## TCOF1, LisH domain-containing protein in Gallus gallus

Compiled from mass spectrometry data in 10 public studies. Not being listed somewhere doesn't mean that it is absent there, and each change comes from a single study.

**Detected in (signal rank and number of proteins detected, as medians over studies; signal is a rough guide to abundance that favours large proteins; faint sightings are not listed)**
- bursa of Fabricius (Gallus gallus with Reticuloendotheliosis virus); no. 210 of 5600 (1 study)
- DT40 cells; no. 760 of 5100 (2 studies, 470 to 1000)
- embryonic fibroblasts; no. 740 of 2300 (1 study)
- midbrain; no. 1400 of 5800 (1 study)
- chondrogenic micromass culture; no. 1900 of 5900 (1 study)
- brain; no. 2700 of 6300 (1 study)
- liver; no. 3300 of 5300 (1 study)

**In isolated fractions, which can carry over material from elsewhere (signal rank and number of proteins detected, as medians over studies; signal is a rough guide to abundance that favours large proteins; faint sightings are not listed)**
- DT40 cells, chromatin; no. 150 of 4200 (1 study)

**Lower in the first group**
- day 15 vs day 1 of chondrogenic culture [chondrogenic micromass cultures from chicken embryonic limb bud chondroprogenitor cells]: 1.5× (n=3)
- day 6 vs day 1 of chondrogenic culture [chondrogenic micromass cultures from chicken embryonic limb bud chondroprogenitor cells]: 2.1× (n=3)

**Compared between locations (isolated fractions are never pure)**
- migrasomes (collagen) vs cell body [Gallus gallus embryo cells]: 3.4× lower (n=3)
- migrasomes (trypsin) vs cell body [Gallus gallus embryo cells]: 2.9× lower (n=2)

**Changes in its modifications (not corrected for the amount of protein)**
- S575+S587 phosphorylation (F1NRG3): cold storage at 16 °C for 1 day vs fresh [chicken embryos (blastoderm)]: 1.7× lower (n=3)
- S575+S587 phosphorylation (F1NRG3): diapause (cold storage at 16 °C for about a week) vs fresh [chicken embryos (blastoderm)]: 2.1× lower (n=3)
- S575+S587 phosphorylation (F1NRG3): 4 h incubation at 37.8 °C vs diapause [chicken embryos (blastoderm)]: 1.9× higher (n=3)
- S67 phosphorylation (F1NRG3): 4 h incubation at 37.8 °C vs diapause [chicken embryos (blastoderm)]: 1.4× higher (n=3)
- T297 phosphorylation (F1NRG3): diapause (cold storage at 16 °C for about a week) vs fresh [chicken embryos (blastoderm)]: 1.5× lower (n=3)
- T297 phosphorylation (F1NRG3): 4 h incubation at 37.8 °C vs diapause [chicken embryos (blastoderm)]: 1.5× lower (n=3)
- T829 phosphorylation (F1NRG3): 4 h incubation at 37.8 °C vs diapause [chicken embryos (blastoderm)]: 1.3× lower (n=3)